## FKBP4, Peptidyl-prolyl cis-trans isomerase FKBP4, Bos taurus

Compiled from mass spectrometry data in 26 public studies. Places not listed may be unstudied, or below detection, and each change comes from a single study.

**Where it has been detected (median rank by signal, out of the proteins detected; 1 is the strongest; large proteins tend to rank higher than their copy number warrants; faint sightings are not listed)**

- MDBK cells (Bos taurus with Caprine alphaherpesvirus 1)	rank 98 of 3100 (1 study)
- MDBK cells	rank 110 of 3100 (1 study)
- rumen epithelium	rank 120 of 3000 (1 study)
- arcuate nucleus	rank 210 of 4300 (1 study)
- submandibular gland	rank 210 of 3100 (1 study)
- anterior pituitary	rank 270 of 3800 (1 study)
- oocytes	rank 160 of 700 (2 studies, 78 to 250)
- kidney	rank 440 of 5200 (1 study)
- testis	rank 420 of 4400 (1 study)
- corpus luteum	rank 320 of 1700 (1 study)
- myoblasts	rank 640 of 4800 (1 study)
- cumulus cells	rank 440 of 2100 (1 study)
- vitreous humor	rank 350 of 1200 (1 study)
- 8-12 cell embryo	rank 410 of 1600 (1 study)
- rumen wall	rank 310 of 560 (1 study)
- granulosa cells	rank 890 of 4100 (1 study)
- blastocyst	rank 670 of 2200 (2 studies, 370 to 980)
- 4-6 cell embryo	rank 600 of 1600 (1 study)
- cerebral cortex	rank 530 of 1200 (1 study)
- embryo	rank 690 of 1700 (1 study)
- peripheral blood lymphocytes	rank 840 of 1900 (1 study)
- endometrial epithelial cells	rank 820 of 1700 (1 study)
- milk somatic cells	rank 880 of 1500 (1 study)

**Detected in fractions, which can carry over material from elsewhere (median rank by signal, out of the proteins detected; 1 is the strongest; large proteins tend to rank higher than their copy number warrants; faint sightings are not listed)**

- oviduct, decellularized extracellular matrix	rank 310 of 2500 (1 study)
- BL20 cells, extracellular vesicles (Bos taurus with Theileria annulata)	rank 220 of 810 (1 study)
- endometrium, decellularized extracellular matrix	rank 380 of 1900 (1 study)
- uterine fluid, extracellular vesicles	rank 460 of 2100 (1 study)
- ovarian medulla, decellularized extracellular matrix	rank 600 of 2200 (1 study)

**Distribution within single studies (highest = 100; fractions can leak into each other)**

- oviduct decellularized extracellular matrix 100, endometrium decellularized extracellular matrix 73, ovarian medulla decellularized extracellular matrix 46, ovarian cortex decellularized extracellular matrix 41

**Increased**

- small extracellular vesicles isolated by ultracentrifugation from foetal bovine serum | heat inactivation after EV depletion vs no heat inactivation | 3× (n=3)

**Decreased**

- primary bovine myoblast lines derived from skeletal muscle and expanded in culture | conventional differentiation medium vs undifferentiated myoblasts in myoblast medium | 3× (n=2)